Sus scrofa SLC6A17, Transporter

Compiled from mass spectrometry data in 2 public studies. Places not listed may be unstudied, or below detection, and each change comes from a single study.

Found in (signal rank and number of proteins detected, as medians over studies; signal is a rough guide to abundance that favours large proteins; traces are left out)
- caudate nucleus  #890 of 5100 (1 study)
- cerebral cortex  #1200 of 4600 (1 study)
- pituitary gland  #1600 of 6400 (1 study)